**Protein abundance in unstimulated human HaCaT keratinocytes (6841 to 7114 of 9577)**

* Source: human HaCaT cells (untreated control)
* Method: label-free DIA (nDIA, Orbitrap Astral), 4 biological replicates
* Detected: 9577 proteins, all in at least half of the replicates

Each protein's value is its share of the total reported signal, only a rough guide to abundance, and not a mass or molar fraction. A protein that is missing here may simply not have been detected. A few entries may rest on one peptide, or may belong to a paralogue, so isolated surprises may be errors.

6841. GET1 – Guided entry of tail-anchored proteins factor 1 [7.3 ppm]
6842. METTL9 – Protein-L-histidine N-pros-methyltransferase [7.3 ppm]
6843. UPP2 – Uridine phosphorylase 2 [7.2 ppm]
6844. GAS2L1 – GAS2-like protein 1 [7.2 ppm]
6845. CRTC3 – CREB-regulated transcription coactivator 3 [7.2 ppm]
6846. SLC46A1 – Proton-coupled folate transporter [7.2 ppm]
6847. SAMD4B – Protein Smaug homolog 2 [7.2 ppm]
6848. ATRAID – All-trans retinoic acid-induced differentiation factor [7.2 ppm]
6849. APEX2 – DNA-(apurinic or apyrimidinic site) endonuclease 2 [7.2 ppm]
6850. SLC38A7 – Sodium-coupled neutral amino acid transporter 7 [7.2 ppm]
6851. RAB3IP – Rab-3A-interacting protein [7.2 ppm]
6852. GFOD2 – Glucose-fructose oxidoreductase domain-containing protein 2 [7.2 ppm]
6853. MKRN2 – E3 ubiquitin-protein ligase makorin-2 [7.2 ppm]
6854. CDC37L1 – Hsp90 co-chaperone Cdc37-like 1 [7.2 ppm]
6855. MANEA – Glycoprotein endo-alpha-1,2-mannosidase [7.2 ppm]
6856. ARHGAP26 – Rho GTPase-activating protein 26 [7.2 ppm]
6857. ST7 – Suppressor of tumorigenicity 7 protein [7.2 ppm]
6858. GPR39 – G-protein coupled receptor 39 [7.2 ppm]
6859. C18orf21 – UPF0711 protein C18orf21 [7.2 ppm]
6860. B4GALT7 – Beta-1,4-galactosyltransferase 7 [7.2 ppm]
6861. RSPRY1 – RING finger and SPRY domain-containing protein 1 [7.2 ppm]
6862. PAN3 – PAN2-PAN3 deadenylation complex subunit PAN3 [7.2 ppm]
6863. NCCRP1 – F-box only protein 50 [7.2 ppm]
6864. TXNDC16 – Thioredoxin domain-containing protein 16 [7.2 ppm]
6865. UBN1 – Ubinuclein-1 [7.2 ppm]
6866. SECISBP2L – Selenocysteine insertion sequence-binding protein 2-like [7.2 ppm]
6867. MTERF3 – Transcription termination factor 3, mitochondrial [7.2 ppm]
6868. GXYLT1 – Glucoside xylosyltransferase 1 [7.1 ppm]
6869. CACTIN – Splicing factor Cactin [7.1 ppm]
6870. ZC3H8 – Zinc finger CCCH domain-containing protein 8 [7.1 ppm]
6871. BCL2L12 – Bcl-2-like protein 12 [7.1 ppm]
6872. RCE1 – CAAX prenyl protease 2 [7.1 ppm]
6873. NUDT18 – 8-oxo-dGDP phosphatase NUDT18 [7.1 ppm]
6874. TTF1 – Transcription termination factor 1 [7.1 ppm]
6875. TULP3 – Tubby-related protein 3 [7.1 ppm]
6876. GSE1 – Genetic suppressor element 1 [7.1 ppm]
6877. TFE3 – Transcription factor E3 [7.1 ppm]
6878. ORMDL3 – ORM1-like protein 3 [7.1 ppm]
6879. PRDM2 – PR domain zinc finger protein 2 [7.1 ppm]
6880. LGALS9B – Galectin-9B [7.1 ppm]
6881. C1orf50 – Uncharacterized protein C1orf50 [7.1 ppm]
6882. PLLP – Plasmolipin [7.1 ppm]
6883. MAPDA – N6-Methyl-AMP deaminase [7.1 ppm]
6884. SYTL2 – Synaptotagmin-like protein 2 [7.1 ppm]
6885. PGS1 – CDP-diacylglycerol--glycerol-3-phosphate 3-phosphatidyltransferase, mitochondrial [7.1 ppm]
6886. MTFR1 – Mitochondrial fission regulator 1 [7.1 ppm]
6887. RAB29 – Ras-related protein Rab-7L1 [7.1 ppm]
6888. DNLZ – DNL-type zinc finger protein [7.1 ppm]
6889. CALCOCO2 – Calcium-binding and coiled-coil domain-containing protein 2 [7.1 ppm]
6890. FBH1 – F-box DNA helicase 1 [7.1 ppm]
6891. GDE1 – Glycerophosphodiester phosphodiesterase 1 [7.1 ppm]
6892. FBXL8 – F-box/LRR-repeat protein 8 [7.1 ppm]
6893. TAF1 – Transcription initiation factor TFIID subunit 1 [7.1 ppm]
6894. SCAI – Protein SCAI [7.1 ppm]
6895. NES – Nestin [7.1 ppm]
6896. SLC25A25 – Mitochondrial adenyl nucleotide antiporter SLC25A25 [7.1 ppm]
6897. ARHGEF37 – Rho guanine nucleotide exchange factor 37 [7.1 ppm]
6898. RLF – Zinc finger protein Rlf [7 ppm]
6899. SLC30A6 – Zinc transporter 6 [7 ppm]
6900. SKA2 – Spindle and kinetochore-associated protein 2 [7 ppm]
6901. CLDN12 – Claudin-12 [7 ppm]
6902. EEF1AKMT2 – EEF1A lysine methyltransferase 2 [7 ppm]
6903. DNAJC25 – DnaJ homolog subfamily C member 25 [7 ppm]
6904. ZBTB11 – Zinc finger and BTB domain-containing protein 11 [7 ppm]
6905. CTBS – Di-N-acetylchitobiase [7 ppm]
6906. PHAF1 – Phagosome assembly factor 1 [7 ppm]
6907. CYP4F2 – Cytochrome P450 4F2 [7 ppm]
6908. C1QTNF6 – Complement C1q tumor necrosis factor-related protein 6 [7 ppm]
6909. NANP – N-acylneuraminate-9-phosphatase [7 ppm]
6910. KMO – Kynurenine 3-monooxygenase [7 ppm]
6911. ZNF629 – Zinc finger protein 629 [7 ppm]
6912. R3HDM1 – R3H domain-containing protein 1 [7 ppm]
6913. KCNJ15 – ATP-sensitive inward rectifier potassium channel 15 [7 ppm]
6914. KRT23 – Keratin, type I cytoskeletal 23 [7 ppm]
6915. TLK1 – Serine/threonine-protein kinase tousled-like 1 [7 ppm]
6916. ULK3 – Serine/threonine-protein kinase ULK3 [7 ppm]
6917. SUMF1 – Formylglycine-generating enzyme [7 ppm]
6918. RGS14 – Regulator of G-protein signaling 14 [6.9 ppm]
6919. CTIF – CBP80/20-dependent translation initiation factor [6.9 ppm]
6920. MELK – Maternal embryonic leucine zipper kinase [6.9 ppm]
6921. TAF5L – TAF5-like RNA polymerase II p300/CBP-associated factor-associated factor 65 kDa subunit 5L [6.9 ppm]
6922. AP5M1 – AP-5 complex subunit mu-1 [6.9 ppm]
6923. VAT1L – Synaptic vesicle membrane protein VAT-1 homolog-like [6.9 ppm]
6924. PSMC3IP – Homologous-pairing protein 2 homolog [6.9 ppm]
6925. SREBF1 – Sterol regulatory element-binding protein 1 [6.9 ppm]
6926. PCNX3 – Pecanex-like protein 3 [6.9 ppm]
6927. FGFR1OP2 – FGFR1 oncogene partner 2 [6.9 ppm]
6928. TASP1 – Threonine aspartase 1 [6.9 ppm]
6929. TMEM120A – Transmembrane protein 120A [6.9 ppm]
6930. KLHDC2 – Kelch domain-containing protein 2 [6.9 ppm]
6931. KIF18B – Kinesin-like protein KIF18B [6.9 ppm]
6932. EDAR – Tumor necrosis factor receptor superfamily member EDAR [6.9 ppm]
6933. RLIG1 – RNA ligase 1 [6.9 ppm]
6934. MMAA – Methylmalonic aciduria type A protein, mitochondrial [6.9 ppm]
6935. DENND4B – DENN domain-containing protein 4B [6.9 ppm]
6936. DNAJC4 – DnaJ homolog subfamily C member 4 [6.9 ppm]
6937. PBLD – Phenazine biosynthesis-like domain-containing protein [6.9 ppm]
6938. SLC37A4 – Glucose-6-phosphate exchanger SLC37A4 [6.8 ppm]
6939. AMIGO2 – Amphoterin-induced protein 2 [6.8 ppm]
6940. MED7 – Mediator of RNA polymerase II transcription subunit 7 [6.8 ppm]
6941. FCHSD2 – F-BAR and double SH3 domains protein 2 [6.8 ppm]
6942. HGSNAT – Heparan-alpha-glucosaminide N-acetyltransferase [6.8 ppm]
6943. ETNK1 – Ethanolamine kinase 1 [6.8 ppm]
6944. FGD1 – FYVE, RhoGEF and PH domain-containing protein 1 [6.8 ppm]
6945. PPP2R3C – Serine/threonine-protein phosphatase 2A regulatory subunit B'' subunit gamma [6.8 ppm]
6946. MAFG – Transcription factor MafG [6.8 ppm]
6947. SH3KBP1 – SH3 domain-containing kinase-binding protein 1 [6.8 ppm]
6948. FBXO11 – F-box only protein 11 [6.8 ppm]
6949. FAM110A – Protein FAM110A [6.8 ppm]
6950. CENPX – Centromere protein X [6.8 ppm]
6951. KIAA0040 – Uncharacterized protein KIAA0040 [6.8 ppm]
6952. MIGA2 – Mitoguardin 2 [6.8 ppm]
6953. SEMA3C – Semaphorin-3C [6.8 ppm]
6954. PCGF5 – Polycomb group RING finger protein 5 [6.8 ppm]
6955. SMYD2 – N-lysine methyltransferase SMYD2 [6.8 ppm]
6956. B4GALT4 – Beta-1,4-galactosyltransferase 4 [6.8 ppm]
6957. TRPM7 – Transient receptor potential cation channel subfamily M member 7 [6.8 ppm]
6958. BTRC – F-box/WD repeat-containing protein 1A [6.8 ppm]
6959. IQSEC1 – IQ motif and SEC7 domain-containing protein 1 [6.8 ppm]
6960. BCL2L11 – Bcl-2-like protein 11 [6.8 ppm]
6961. CNOT6L – CCR4-NOT transcription complex subunit 6-like [6.8 ppm]
6962. AKAP11 – A-kinase anchor protein 11 [6.8 ppm]
6963. TRIM2 – Tripartite motif-containing protein 2 [6.8 ppm]
6964. ZNF8 – Zinc finger protein 8 [6.7 ppm]
6965. SLC25A35 – Solute carrier family 25 member 35 [6.7 ppm]
6966. PI4K2B – Phosphatidylinositol 4-kinase type 2-beta [6.7 ppm]
6967. OBI1 – ORC ubiquitin ligase 1 [6.7 ppm]
6968. CPTP – Ceramide-1-phosphate transfer protein [6.7 ppm]
6969. TMEM50B – Transmembrane protein 50B [6.7 ppm]
6970. ZNF574 – Zinc finger protein 574 [6.7 ppm]
6971. KAT2A – Histone acetyltransferase KAT2A [6.7 ppm]
6972. ALKBH8 – tRNA (carboxymethyluridine(34)-5-O)-methyltransferase ALKBH8 [6.7 ppm]
6973. TMEM50A – Transmembrane protein 50A [6.7 ppm]
6974. NCOA4 – Nuclear receptor coactivator 4 [6.7 ppm]
6975. TTYH3 – Protein tweety homolog 3 [6.7 ppm]
6976. RIN3 – Ras and Rab interactor 3 [6.7 ppm]
6977. PDK3 – [Pyruvate dehydrogenase (acetyl-transferring)] kinase isozyme 3, mitochondrial [6.7 ppm]
6978. UBASH3B – Ubiquitin-associated and SH3 domain-containing protein B [6.7 ppm]
6979. TIMP1 – Metalloproteinase inhibitor 1 [6.7 ppm]
6980. NOS1AP – Carboxyl-terminal PDZ ligand of neuronal nitric oxide synthase protein [6.7 ppm]
6981. SLCO3A1 – Solute carrier organic anion transporter family member 3A1 [6.7 ppm]
6982. CSNK1G1 – Casein kinase I isoform gamma-1 [6.7 ppm]
6983. SUOX – Sulfite oxidase, mitochondrial [6.7 ppm]
6984. PKIG – cAMP-dependent protein kinase inhibitor gamma [6.7 ppm]
6985. ATP9B – Probable phospholipid-transporting ATPase IIB [6.7 ppm]
6986. TTC21B – Tetratricopeptide repeat protein 21B [6.7 ppm]
6987. GRAMD2B – GRAM domain-containing protein 2B [6.7 ppm]
6988. PCGF2 – Polycomb group RING finger protein 2 [6.7 ppm]
6989. RSBN1 – Lysine-specific demethylase 9 [6.7 ppm]
6990. C11orf52 – Uncharacterized protein C11orf52 [6.7 ppm]
6991. POM121 – Nuclear envelope pore membrane protein POM 121 [6.7 ppm]
6992. SRGAP1 – SLIT-ROBO Rho GTPase-activating protein 1 [6.7 ppm]
6993. KCTD3 – BTB/POZ domain-containing protein KCTD3 [6.6 ppm]
6994. GPRC5C – G-protein coupled receptor family C group 5 member C [6.6 ppm]
6995. LBH – Protein LBH [6.6 ppm]
6996. ATG4A – Cysteine protease ATG4A [6.6 ppm]
6997. GRAMD1A – Protein Aster-A [6.6 ppm]
6998. DROSHA – Ribonuclease 3 [6.6 ppm]
6999. GFOD1 – Glucose-fructose oxidoreductase domain-containing protein 1 [6.6 ppm]
7000. ZNF644 – Zinc finger protein 644 [6.6 ppm]
7001. HAUS3 – HAUS augmin-like complex subunit 3 [6.6 ppm]
7002. CENPE – Centromere-associated protein E [6.6 ppm]
7003. CERS5 – Ceramide synthase 5 [6.6 ppm]
7004. OLFM4 – Olfactomedin-4 [6.6 ppm]
7005. MIF4GD – MIF4G domain-containing protein [6.6 ppm]
7006. NXT2 – NTF2-related export protein 2 [6.6 ppm]
7007. SLC5A6 – Sodium-dependent multivitamin transporter [6.6 ppm]
7008. DRAM2 – DNA damage-regulated autophagy modulator protein 2 [6.6 ppm]
7009. USP20 – Ubiquitin carboxyl-terminal hydrolase 20 [6.6 ppm]
7010. KSR1 – Kinase suppressor of Ras 1 [6.6 ppm]
7011. COX14 – Cytochrome c oxidase assembly protein COX14 [6.6 ppm]
7012. RNF187 – E3 ubiquitin-protein ligase RNF187 [6.6 ppm]
7013. DENND3 – DENN domain-containing protein 3 [6.6 ppm]
7014. ZBTB1 – Zinc finger and BTB domain-containing protein 1 [6.6 ppm]
7015. TMEM38B – Trimeric intracellular cation channel type B [6.6 ppm]
7016. ARNT – Aryl hydrocarbon receptor nuclear translocator [6.6 ppm]
7017. NUDT12 – NAD-capped RNA hydrolase NUDT12 [6.6 ppm]
7018. TTC12 – Tetratricopeptide repeat protein 12 [6.5 ppm]
7019. CCNL1 – Cyclin-L1 [6.5 ppm]
7020. ZCCHC17 – Zinc finger CCHC domain-containing protein 17 [6.5 ppm]
7021. FERMT3 – Fermitin family homolog 3 [6.5 ppm]
7022. KANSL1 – KAT8 regulatory NSL complex subunit 1 [6.5 ppm]
7023. NGRN – Neugrin [6.5 ppm]
7024. RHBDD3 – Rhomboid domain-containing protein 3 [6.5 ppm]
7025. DDX11 – ATP-dependent DNA helicase DDX11 [6.5 ppm]
7026. MOB3A – MOB kinase activator 3A [6.5 ppm]
7027. ADAM29 – Disintegrin and metalloproteinase domain-containing protein 29 [6.5 ppm]
7028. FHOD3 – FH1/FH2 domain-containing protein 3 [6.5 ppm]
7029. PAQR7 – Membrane progestin receptor alpha [6.5 ppm]
7030. DGKH – Diacylglycerol kinase eta [6.5 ppm]
7031. MLXIP – MLX-interacting protein [6.5 ppm]
7032. ZNF516 – Zinc finger protein 516 [6.5 ppm]
7033. RIPOR1 – Rho family-interacting cell polarization regulator 1 [6.5 ppm]
7034. TOPORS – E3 ubiquitin-protein ligase Topors [6.5 ppm]
7035. EIF1AD – Probable RNA-binding protein EIF1AD [6.5 ppm]
7036. KLHL26 – Kelch-like protein 26 [6.5 ppm]
7037. POLR3GL – DNA-directed RNA polymerase III subunit RPC7-like [6.4 ppm]
7038. XPR1 – Solute carrier family 53 member 1 [6.4 ppm]
7039. NFAT5 – Nuclear factor of activated T-cells 5 [6.4 ppm]
7040. TUBGCP6 – Gamma-tubulin complex component 6 [6.4 ppm]
7041. POLD4 – DNA polymerase delta subunit 4 [6.4 ppm]
7042. GPATCH1 – G patch domain-containing protein 1 [6.4 ppm]
7043. ALG14 – UDP-N-acetylglucosamine transferase subunit ALG14 [6.4 ppm]
7044. IFT172 – Intraflagellar transport protein 172 homolog [6.4 ppm]
7045. RPUSD4 – Pseudouridylate synthase RPUSD4, mitochondrial [6.4 ppm]
7046. ATRIP – ATR-interacting protein [6.4 ppm]
7047. UPRT – Uracil phosphoribosyltransferase homolog [6.4 ppm]
7048. SHC3 – SHC-transforming protein 3 [6.4 ppm]
7049. NUFIP1 – FMR1-interacting protein NUFIP1 [6.4 ppm]
7050. CCDC32 – Coiled-coil domain-containing protein 32 [6.4 ppm]
7051. ADA – Adenosine deaminase [6.4 ppm]
7052. C1RL – Complement C1r subcomponent-like protein [6.4 ppm]
7053. FLCN – Folliculin [6.4 ppm]
7054. MCRIP1 – Mapk-regulated corepressor-interacting protein 1 [6.4 ppm]
7055. XPA – DNA repair protein complementing XP-A cells [6.4 ppm]
7056. MPPED2 – Metallophosphoesterase MPPED2 [6.4 ppm]
7057. PAX6 – Paired box protein Pax-6 [6.4 ppm]
7058. TAPBPL – Tapasin-related protein [6.4 ppm]
7059. MAP4K3 – Mitogen-activated protein kinase kinase kinase kinase 3 [6.4 ppm]
7060. SMIM7 – Small integral membrane protein 7 [6.4 ppm]
7061. GLCE – D-glucuronyl C5-epimerase [6.4 ppm]
7062. SEPSECS – O-phosphoseryl-tRNA(Sec) selenium transferase [6.4 ppm]
7063. ENOSF1 – Mitochondrial enolase superfamily member 1 [6.4 ppm]
7064. SIK2 – Serine/threonine-protein kinase SIK2 [6.4 ppm]
7065. CNEP1R1 – Nuclear envelope phosphatase-regulatory subunit 1 [6.4 ppm]
7066. RSBN1L – Lysine-specific demethylase RSBN1L [6.4 ppm]
7067. WASHC2C – WASH complex subunit 2C [6.4 ppm]
7068. BARD1 – BRCA1-associated RING domain protein 1 [6.4 ppm]
7069. CDR2 – Cerebellar degeneration-related protein 2 [6.3 ppm]
7070. CPEB2 – Cytoplasmic polyadenylation element-binding protein 2 [6.3 ppm]
7071. STXBP4 – Syntaxin-binding protein 4 [6.3 ppm]
7072. SMPDL3B – Acid sphingomyelinase-like phosphodiesterase 3b [6.3 ppm]
7073. NME6 – Nucleoside diphosphate kinase 6 [6.3 ppm]
7074. GBP4 – Guanylate-binding protein 4 [6.3 ppm]
7075. TTC39B – Tetratricopeptide repeat protein 39B [6.3 ppm]
7076. PLAU – Urokinase-type plasminogen activator [6.3 ppm]
7077. FST – Follistatin [6.3 ppm]
7078. HCAR2 – Hydroxycarboxylic acid receptor 2 [6.3 ppm]
7079. MTFR2 – Mitochondrial fission regulator 2 [6.3 ppm]
7080. PXDN – Peroxidasin homolog [6.3 ppm]
7081. CHKB – Choline/ethanolamine kinase [6.3 ppm]
7082. RRN3 – RNA polymerase I-specific transcription initiation factor RRN3 [6.3 ppm]
7083. NR2C2 – Nuclear receptor subfamily 2 group C member 2 [6.3 ppm]
7084. CEACAM1 – Cell adhesion molecule CEACAM1 [6.3 ppm]
7085. PDSS2 – All trans-polyprenyl-diphosphate synthase PDSS2 [6.3 ppm]
7086. GNA12 – Guanine nucleotide-binding protein subunit alpha-12 [6.3 ppm]
7087. KLRG2 – Killer cell lectin-like receptor subfamily G member 2 [6.3 ppm]
7088. ACTMAP – Actin maturation protease [6.3 ppm]
7089. ADAT1 – tRNA-specific adenosine deaminase 1 [6.3 ppm]
7090. PABIR1 – PPP2R1A-PPP2R2A-interacting phosphatase regulator 1 [6.3 ppm]
7091. TGDS – dTDP-D-glucose 4,6-dehydratase [6.3 ppm]
7092. B3GLCT – Beta-1,3-glucosyltransferase [6.3 ppm]
7093. C6orf136 – Uncharacterized protein C6orf136 [6.3 ppm]
7094. TM2D1 – TM2 domain-containing protein 1 [6.2 ppm]
7095. NR1H2 – Oxysterols receptor LXR-beta [6.2 ppm]
7096. TGIF1 – Homeobox protein TGIF1 [6.2 ppm]
7097. FBRS – Probable fibrosin-1 [6.2 ppm]
7098. ICAM1 – Intercellular adhesion molecule 1 [6.2 ppm]
7099. CENPI – Centromere protein I [6.2 ppm]
7100. DOCK8 – Dedicator of cytokinesis protein 8 [6.2 ppm]
7101. MTHFR – Methylenetetrahydrofolate reductase (NADPH) [6.2 ppm]
7102. CYREN – Cell cycle regulator of non-homologous end joining [6.2 ppm]
7103. FANCB – Fanconi anemia group B protein [6.2 ppm]
7104. B3GALNT2 – UDP-GalNAc:beta-1,3-N-acetylgalactosaminyltransferase 2 [6.2 ppm]
7105. KCTD5 – BTB/POZ domain-containing protein KCTD5 [6.2 ppm]
7106. SDC3 – Syndecan-3 [6.2 ppm]
7107. WWOX – WW domain-containing oxidoreductase [6.2 ppm]
7108. OIP5 – Protein Mis18-beta [6.2 ppm]
7109. WRN – Bifunctional 3'-5' exonuclease/ATP-dependent helicase WRN [6.2 ppm]
7110. COA4 – Cytochrome c oxidase assembly factor 4 homolog, mitochondrial [6.2 ppm]
7111. MCRS1 – Microspherule protein 1 [6.2 ppm]
7112. DMXL2 – DmX-like protein 2 [6.2 ppm]
7113. NPAT – Protein NPAT [6.2 ppm]
7114. SLC2A6 – Solute carrier family 2, facilitated glucose transporter member 6 [6.2 ppm]